== tdcC Threonine/serine transporter TdcC in Klebsiella pneumoniae ==

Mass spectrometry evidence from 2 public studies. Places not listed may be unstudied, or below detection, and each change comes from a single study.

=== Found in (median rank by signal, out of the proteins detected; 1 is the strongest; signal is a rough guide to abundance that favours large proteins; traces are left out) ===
cultured cells | rank 1200 of 2100 (2 studies, 1100 to 1200)

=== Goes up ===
PaDBS1R1 (5.8 µmol/L) vs untreated, in sensitive strain — PaDBS1R1-sensitive Klebsiella pneumoniae grown in LB medium — 7.3-fold (n=3)

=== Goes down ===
resistant vs sensitive strain, both grown with 5.8 µmol/L PaDBS1R1 — PaDBS1R1-resistant Klebsiella pneumoniae grown in LB medium vs PaDBS1R1-sensitive Klebsiella pneumoniae grown in LB medium — 4.3-fold (n=3)